Protein abundance in Pseudomonas pseudoalcaligenes CECT5344 grown on acetate with different nitrogen sources [1-221 of 1107]

Pseudomonas pseudoalcaligenes CECT5344 is an alkaliphilic bacterium that can use cyanide and related nitriles as its nitrogen source. Cells were grown aerobically in alkaline (pH 9.5) minimal medium with acetate as the carbon source. The sole nitrogen source was ammonium, 3-cyanoalanine (a nitrile formed when cyanide is detoxified), or a cyanide- and metal-containing wastewater from jewelry manufacturing. Cells were harvested in mid-log phase and their whole-cell proteome was measured. Contrary to the usual account, 3-cyanoalanine did not induce the nitrilase Nit4, which can hydrolyse it and was induced only by the cyanide-containing residue. Instead, the cyanide-assimilating nitrilase NitC was induced and was implicated in a proposed alternative 3-cyanoalanine assimilation pathway.

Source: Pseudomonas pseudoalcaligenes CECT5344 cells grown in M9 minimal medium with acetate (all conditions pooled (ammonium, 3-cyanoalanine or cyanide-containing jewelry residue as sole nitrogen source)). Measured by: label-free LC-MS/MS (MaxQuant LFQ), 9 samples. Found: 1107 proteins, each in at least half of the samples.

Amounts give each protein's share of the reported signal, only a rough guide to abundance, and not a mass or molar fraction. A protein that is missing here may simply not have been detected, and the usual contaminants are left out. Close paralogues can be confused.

Gene	Accession	Protein	Abundance (ppm)	Detected in
oprE	W6R8G1	Porin D	43000	9/9
tuf1	W6QZL9	Elongation factor Tu	30000	9/9
groL	W6QU12	60 kDa chaperonin	28000	9/9
sucC	W6QV49	Succinate--CoA ligase	24000	9/9
oprD5	W6QYV0	Porin D	17000	9/9
atpD	W6R9G5	ATP synthase subunit beta	13000	9/9
aldA5	W6QVL2	Aldehyde dehydrogenase	12000	9/9
atpA	W6R4E1	ATP synthase subunit alpha	12000	9/9
oprF1	W6QXH5	Outer membrane porin F	11000	9/9
fusA	W6R7C5	Elongation factor G	9700	9/9
glnA7	W6R077	Glutamine synthetase	9600	9/9
BN5_0879	W6QU41	Outer membrane lipoprotein-sorting protein	9500	9/9
aceA	W6REY3	Isocitrase	9500	9/9
acsA	W6RDI4	Acetyl-coenzyme A synthetase	9400	9/9
sdhA	W6QV55	Succinate dehydrogenase flavoprotein subunit	8600	9/9
acnB	W6QWH8	Aconitate hydratase B	8500	9/9
rpsA	W6QWB9	30S ribosomal protein S1	8300	9/9
clpC	W6QW62	ATP-dependent Clp protease ATP-binding subunit ClpC	8100	9/9
sucD	W6RFW4	Succinate--CoA ligase	8100	9/9
sodB	W6R013	Superoxide dismutase	7000	9/9
rplA3	W6R1Z2	50S ribosomal protein L1	6700	9/9
rplO	W6RKA7	50S ribosomal protein L15	6600	9/9
lpdA	W6R320	Dihydrolipoyl dehydrogenase	6500	9/9
rpsI	W6RJN2	30S ribosomal protein S9	6500	9/9
BN5_0878	W6QSK8	Type V secretory pathway, adhesin AidA	6400	9/9
pckA	W6QXM1	Phosphoenolpyruvate carboxykinase (ATP)	6300	9/9
dnaK	W6RCA2	Chaperone protein DnaK	6300	9/9
BN5_2095	W6QVZ5	Outer membrane porin, OprD family	6200	9/9
BN5_2953	W6QZT0	Outer membrane porin F	6200	9/9
BN5_3592	W6RK11	Acyl-CoA dehydrogenase family protein	6000	9/9
mexC	W6QSL8	Multidrug resistance protein A	5600	9/9
rpsE	W6R793	30S ribosomal protein S5	5100	9/9
BN5_2371	W6QVP2	Electron transfer flavoprotein subunit alpha	5100	9/9
rplY	W6QYL1	50S ribosomal protein L25	5000	9/9
BN5_1631	H9N5E2	MSMEG_0572 family nitrogen starvation response protein	4900	7/9
rplI	W6QQB9	50S ribosomal protein L9	4700	9/9
icd	W6REZ0	Isocitrate dehydrogenase	4600	9/9
copA3	W6QVZ2	Copper-resistance protein CopA	4600	9/9
rplB	W6QZL4	50S ribosomal protein L2	4600	9/9
rpsG	W6R0P2	30S ribosomal protein S7	4200	9/9
rpsB	W6RHV8	30S ribosomal protein S2	4200	9/9
cycA3	W6QUS5	Cytochrome c family protein	4100	9/9
potF3	W6RAL1	Putrescine transporter periplasmic protein	4000	9/9
BN5_4275	W6RLQ8	31 kDa immunogenic protein	4000	9/9
ahpC1	W6QXK3	Alkyl hydroperoxide reductase C	4000	9/9
BN5_0056	W6QQ99	TRAP dicarboxylate transporter-DctP subunit	4000	9/9
cynA	W6QST4	ABC-type transporter periplasmic component protein	3800	6/9
tpx	W6REW4	Thiol peroxidase	3800	9/9
BN5_2348	W6QWP0	PQQ containing dehydrogenase	3800	9/9
efp	W6QX70	Elongation factor P	3800	9/9
BN5_2775	W6QWU9	OMP_b-brl domain-containing protein	3700	8/9
gltA	W6QXP3	Citrate synthase	3700	9/9
tig	W6REP1	Trigger factor	3700	9/9
maeB1	W6RB01	Malate dehydrogenase (Oxaloacetate-decarboxylating)	3700	9/9
cysP1	W6R1T3	Sulfate-binding protein	3600	9/9
tdcF1	W6RAC3	Putative endoribonuclease L-PSP	3600	9/9
sucB	W6QW84	Dihydrolipoyllysine-residue succinyltransferase component of 2-oxoglutarate dehydrogenase complex	3600	9/9
sdhB	W6RFX0	Succinate dehydrogenase, iron-sulfur protein	3500	9/9
dctP7	W6R0R2	C4-dicarboxylate-binding periplasmic protein	3500	9/9
rplV	W6R1W4	50S ribosomal protein L22	3500	9/9
ABC.PA.S	W6R0J6	Membrane-bound lytic murein transglycosylase F	3400	9/9
oprG	W6RK91	OmpW family outer membrane protein	3400	9/9
ilvD	W6RL00	Dihydroxy-acid dehydratase	3400	9/9
rpoC	W6RKF8	DNA-directed RNA polymerase subunit beta	3400	9/9
BN5_2372	W6R3H2	Electron transfer flavoprotein subunit beta	3400	9/9
copB	W6RFJ3	Copper resistance B	3300	9/9
hlfK	W6QRK8	Protein HflK	3300	9/9
aapJ	W6QUE9	Putative amino-acid ABC transporter-binding protein	3300	9/9
rplE	W6R799	50S ribosomal protein L5	3300	9/9
rpoB	W6QZM4	DNA-directed RNA polymerase subunit beta	3300	9/9
rpsJ	W6RKF5	30S ribosomal protein S10	3100	9/9
rplJ	W6R0P7	50S ribosomal protein L10	3100	9/9
rplK	W6RKG0	50S ribosomal protein L11	3100	9/9
pnp	W6QZD9	Polyribonucleotide nucleotidyltransferase	3000	9/9
rpsD	W6RKA2	30S ribosomal protein S4	3000	9/9
cycA1	W6QRU4	Cytochrome c, class I	3000	9/9
rplM	W6QYV7	50S ribosomal protein L13	3000	9/9
alkK	W6QZ80	Acyl-CoA synthetase	3000	9/9
sucA	W6QXN9	Oxoglutarate dehydrogenase (succinyl-transferring)	2900	9/9
BN5_3481	W6R187	Ubiquinol-cytochrome c reductase iron-sulfur subunit	2900	9/9
BN5_1637	H9N5D8	FAD-dependent oxidoreductase	2900	6/9
rplD	W6R0N7	50S ribosomal protein L4	2800	9/9
MaoA	W6QXC5	Flavin monoamine oxidase-related protein	2800	9/9
fumB	W6RD81	Fumarate hydratase class I	2800	9/9
rpoA	W6R1R7	DNA-directed RNA polymerase subunit alpha	2700	9/9
atpF	W6R1T2	ATP synthase subunit b	2700	9/9
pal	W6QXN7	Peptidoglycan-associated protein	2600	9/9
gap	W6RDN8	Glyceraldehyde-3-phosphate dehydrogenase	2600	9/9
rpsL	W6R1Y8	30S ribosomal protein S12	2600	9/9
atpG	W6R2W1	ATP synthase gamma chain	2600	9/9
merR1	H9N5E1	Nitrilase	2600	6/9
BN5_1646	W6QUT3	Small heat shock protein	2600	9/9
rplF	W6R1S9	50S ribosomal protein L6	2500	9/9
BN5_3319	W6RJ95	UspA domain-containing protein	2500	9/9
nqrA	W6QST6	Na(+)-translocating NADH-quinone reductase subunit A	2500	9/9
prs	W6RJD4	Ribose-phosphate pyrophosphokinase	2400	9/9
ppsA	W6QUW7	Phosphoenolpyruvate synthase	2400	9/9
BN5_0593	W6QQH3	ABC-type branched-chain amino acid transport systems periplasmic component-like protein	2400	9/9
rplX	W6R0J9	50S ribosomal protein L24	2300	9/9
argG	W6RIB2	Argininosuccinate synthase	2300	9/9
oprJ	W6QVB2	Outer membrane protein oprJ	2300	9/9
rpsP	W6QRW6	30S ribosomal protein S16	2200	9/9
katG	W6R782	Catalase-peroxidase	2200	9/9
rpsK	W6QZF3	30S ribosomal protein S11	2200	9/9
mexD	W6RDI9	Efflux pump membrane transporter	2200	9/9
eno	W6RHT1	Enolase	2100	9/9
rpsF	W6QRL9	30S ribosomal protein S6	2100	9/9
acnA	W6QX86	Aconitate hydratase	2100	9/9
rplP	W6R7B8	50S ribosomal protein L16	2000	9/9
accB	W6QRT7	Biotin carboxyl carrier protein of acetyl-CoA carboxylase	2000	9/9
rplC	W6R1Y1	50S ribosomal protein L3	2000	9/9
livK	W6QYJ4	Branched-chain amino acid transport system substrate-binding protein	2000	9/9
fabG1	W6QSI2	3-ketoacyl-(Acyl-carrier-protein) reductase	1900	9/9
alaS	W6QUD7	Alanine--tRNA ligase	1900	9/9
serA	W6R1I1	2-oxoglutarate reductase	1900	9/9
rne	W6R0U9	Ribonuclease E	1900	9/9
tsf	W6QZG2	Elongation factor Ts	1900	9/9
ndk	W6QZE7	Nucleoside diphosphate kinase	1800	9/9
guaB	W6QUJ0	Inosine-5-monophosphate dehydrogenase	1800	9/9
ahcY	W6QPR8	Adenosylhomocysteinase	1800	9/9
BN5_0321	W6QPR3	UPF0312 protein BN5_0321	1800	9/9
dapD	W6RHW0	2,3,4,5-tetrahydropyridine-2,6-dicarboxylate N-succinyltransferase	1800	9/9
purB	W6REY8	Adenylosuccinate lyase	1800	9/9
adk	W6QUN5	Adenylate kinase	1800	9/9
adh3	W6QXR0	Alcohol dehydrogenase, zinc-containing	1700	9/9
rplS	W6QUL4	50S ribosomal protein L19	1700	9/9
rplU	W6RC60	50S ribosomal protein L21	1700	9/9
glcB3	W6R168	Malate synthase G	1700	9/9
BN5_0862	W6QZ68	Lipoprotein	1700	9/9
thrS	W6RG96	Threonine--tRNA ligase	1700	9/9
fadB	W6QSR7	Fatty acid oxidation complex subunit alpha	1700	9/9
BN5_3590	W6R0A3	Fatty-acyl-CoA synthase	1600	7/9
atpE	W6R9H1	ATP synthase subunit c	1600	9/9
aceF	W6QSV9	Acetyltransferase component of pyruvate dehydrogenase complex	1600	9/9
BN5_4331	W6R1D3	TRAP dicarboxylate transporter-DctP subunit	1600	9/9
rplN	W6R1T6	50S ribosomal protein L14	1600	9/9
pepN	W6QWS2	Aminopeptidase N	1600	9/9
yajC	W6QZF9	Sec translocon accessory complex subunit YajC	1600	9/9
uspA5	W6QTW8	Universal stress protein E homolog	1500	9/9
nusA	W6QZD6	Transcription termination/antitermination protein NusA	1500	9/9
rplW	W6R7C1	50S ribosomal protein L23	1500	9/9
rpsC	W6R0L9	30S ribosomal protein S3	1500	9/9
aceE	W6RB40	Pyruvate dehydrogenase E1 component	1500	9/9
infB	W6QSQ9	Translation initiation factor IF-2	1500	9/9
pilA	W6RBR8	Pilin	1500	9/9
purA	W6QYA6	Adenylosuccinate synthetase	1500	9/9
fklB5	W6R0B8	Peptidyl-prolyl cis-trans isomerase	1400	9/9
atpC	W6R1S5	ATP synthase epsilon chain	1400	9/9
phnD1	W6R0A6	Phosphonates-binding periplasmic protein	1400	9/9
rplR	W6R0J3	50S ribosomal protein L18	1400	9/9
rplQ	W6R0I3	50S ribosomal protein L17	1400	9/9
typA	W6R2N8	50S ribosomal subunit assembly factor BipA	1400	9/9
BN5_0248	W6QQS0	Binding protein component of ABC iron transporter	1400	9/9
BN5_1080	W6QT70	Homoserine dehydrogenase	1400	9/9
uspA3	W6RD85	Universal stress protein E	1400	9/9
cysC	W6R197	Multifunctional fusion protein	1400	9/9
tolC1	W6QQ88	Outer membrane channel protein	1300	9/9
carB	W6QRH6	Carbamoyl-phosphate synthase large chain	1300	9/9
sir	W6QX80	Sulfite reductase (Ferredoxin)	1300	9/9
BN5_1499	W6QVU2	Aspartokinase	1300	9/9
adhC	W6RHR9	S-(hydroxymethyl)glutathione dehydrogenase	1300	9/9
hflC	W6QT23	Protein HflC	1300	9/9
BN5_2717	W6QWQ4	Putative lipoprotein	1300	9/9
adh1	W6QZM8	Zinc-containing alcohol dehydrogenase superfamily	1200	9/9
mmsA1	W6QSH0	Methylmalonate-semialdehyde dehydrogenase	1200	9/9
BN5_4010	W6R1F1	Spermidine/putrescine-binding periplasmic protein 1	1200	9/9
dapB	W6QZB8	4-hydroxy-tetrahydrodipicolinate reductase	1200	9/9
purL	W6QT42	Phosphoribosylformylglycinamidine synthase	1200	9/9
glyA1	W6QTI9	Serine hydroxymethyltransferase	1200	9/9
icdA	W6QU60	Isocitrate dehydrogenase	1200	9/9
bfr2	W6RCV7	Bacterioferritin	1200	9/9
glyS	W6QWU6	Glycine--tRNA ligase beta subunit	1200	9/9
trxB2	W6QVE7	Thioredoxin reductase	1200	9/9
rpmB	W6R202	50S ribosomal protein L28	1200	9/9
aotJ	W6RDX1	Arginine/ornithine binding protein	1100	9/9
guaA	W6RCN8	GMP synthase [glutamine-hydrolyzing]	1100	9/9
dapA1	W6R260	4-hydroxy-tetrahydrodipicolinate synthase	1100	7/9
groS	W6RC58	10 kDa chaperonin	1100	9/9
BN5_3479	W6R6M2	Cytochrome c1	1100	9/9
slyB	W6QYD8	Outer membrane lipoprotein SlyB	1100	9/9
fur	W6QZB3	Ferric uptake regulation protein	1100	9/9
purT	W6QRW1	Formate-dependent phosphoribosylglycinamide formyltransferase	1100	9/9
adhA	W6QQA5	Alcohol dehydrogenase, zinc-containing	1100	9/9
dnaN	W6QRJ8	Beta sliding clamp	1100	9/9
oadA	W6R3U1	Oxaloacetate decarboxylase, alpha subunit	1100	9/9
pyrG	W6R4T1	CTP synthase	1100	9/9
fbaA	W6QSJ5	Fructose-1,6-bisphosphate aldolase	1100	9/9
minD	W6RIS0	Cell division inhibitor MinD	1100	9/9
ccpA	W6QPJ9	Cytochrome c551 peroxidase	1100	9/9
BN5_4062	W6RL49	PBPb domain-containing protein	1100	9/9
accC1	W6QYJ1	Biotin carboxylase	1100	9/9
clpX	W6R1S2	ATP-dependent Clp protease ATP-binding subunit ClpX	1100	9/9
pgk	W6QPU0	Phosphoglycerate kinase	1000	9/9
hemC	W6QXF9	Porphobilinogen deaminase	1000	9/9
prlC	W6R3T0	Oligopeptidase A	1000	9/9
ftsH1	W6QRI1	ATP-dependent zinc metalloprotease FtsH	1000	9/9
ccoO3	W6QVW1	Cytochrome c oxidase, cbb3-type, subunit II	1000	9/9
metQ	W6R1C9	D-methionine-binding lipoprotein metQ	1000	9/9
NIT4	W6R265	Nitrilase	990	9/9
qor1	W6QQ84	Quinone oxidoreductase	990	9/9
ftsH3	W6QTK8	ATP-dependent zinc metalloprotease FtsH	980	9/9
BN5_0965	W6QSU4	APH domain-containing protein	980	9/9
wecC	W6QUZ9	UDP-N-acetyl-D-mannosamine dehydrogenase	960	9/9
thrC	W6QUM0	Threonine synthase	950	9/9
ntrC3	W6RKV8	DNA-binding transcriptional regulator NtrC	950	9/9
purM	W6QY06	Phosphoribosylformylglycinamidine cyclo-ligase	930	9/9
pykA	W6QUZ6	Pyruvate kinase	930	9/9
ppiD	W6REP5	Peptidylprolyl isomerase	930	9/9
ostA	W6R0U2	LPS-assembly protein LptD	930	9/9
ssb3	W6R0H9	Single-stranded DNA-binding protein	920	9/9
rpsR	W6QT34	30S ribosomal protein S18	910	9/9
rpsH	W6RKB4	30S ribosomal protein S8	910	9/9
clpB	W6QZA3	Chaperone protein ClpB	910	9/9
BN5_2347	W6R3F4	Cytochrome c550	910	9/9
secA	W6RJK3	Protein translocase subunit SecA	900	9/9
lysM	W6R9V1	LysM domain-containing protein	890	9/9
fabB	W6QWK6	3-oxoacyl-(Acyl-carrier-protein) synthase I	890	9/9
fbp	W6QXV9	Fructose-1,6-bisphosphatase class 1	880	9/9
galU1	W6QXB4	UTP--glucose-1-phosphate uridylyltransferase	870	9/9
carA	W6RCA6	Carbamoyl-phosphate synthase small chain	870	9/9
nuoG	W6QWQ8	NADH-quinone oxidoreductase	850	9/9

Outer membrane porins, translation elongation factors and the GroEL chaperonin lead the list. Enzymes for growth on acetate rank highly, including acetyl-CoA synthetase, isocitrate lyase of the glyoxylate shunt and phosphoenolpyruvate carboxykinase. Nitrogen-assimilation proteins such as glutamine synthetase and a nitrogen-starvation response protein are also prominent. Values are each protein's share of the total measured intensity, not absolute amounts, and they combine cultures grown on different nitrogen sources.